SPE2 S-adenosylmethionine decarboxylase proenzyme in Saccharomyces cerevisiae

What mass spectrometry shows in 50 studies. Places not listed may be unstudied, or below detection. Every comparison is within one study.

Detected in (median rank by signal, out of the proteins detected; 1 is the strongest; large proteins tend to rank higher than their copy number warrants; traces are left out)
* colonies; rank 1200 of 2500 (1 study)
* cultured cells; rank 1500 of 3500 (49 studies, middle half 1300 to 1900)

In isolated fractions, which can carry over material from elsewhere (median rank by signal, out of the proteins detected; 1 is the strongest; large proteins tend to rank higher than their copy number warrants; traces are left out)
* cultured cells, cytosol; rank 660 of 2600 (1 study)
* cultured cells, soluble fraction; rank 780 of 2700 (1 study)

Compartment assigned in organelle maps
* cytosol; yeast cells

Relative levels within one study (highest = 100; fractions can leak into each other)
* fractions of cultured cells: cytosol 100, 3,000 g pellet 20, 1,000 g pellet 19, 6,000 g pellet 19, down to 78,000 g pellet 1

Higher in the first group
* soluble fraction of Saccharomyces cerevisiae cultures; 46 °C for 30 min vs 25 °C: 2.1-fold (n=3)
* clarified lysate of Saccharomyces cerevisiae BY4742 cells from log-phase culture; desiccated and rehydrated soluble fraction vs total lysate: 1.7-fold (n=3)

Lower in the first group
* wild-type Saccharomyces cerevisiae cells grown in SCD medium; tunicamycin (4 h) vs untreated: 1.7-fold (n=4)
* wild-type Saccharomyces cerevisiae cells grown in SCD medium; tunicamycin (4 h) vs untreated, in rpn4 deletion cells: 1.5-fold (n=4)
* Saccharomyces cerevisiae chemostat cultures at dilution rate 0.2 per hour; nitrogen limitation (C/N 30) vs carbon limitation: 1.5-fold (n=2)
* Saccharomyces cerevisiae chemostat cultures at dilution rate 0.2 per hour; nitrogen limitation (C/N 50) vs carbon limitation: 1.4-fold (n=2)

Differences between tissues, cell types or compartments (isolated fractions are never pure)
* Saccharomyces cerevisiae cells expressing Elo3 bait grown in SCD complete medium; Elo3-isolated ER membranes vs whole cell lysate: 1.6-fold lower (n=3)
* Saccharomyces cerevisiae cells expressing Rtn1 bait grown in SCD complete medium; Rtn1-isolated ER membranes vs whole cell lysate: 1.7-fold lower (n=3)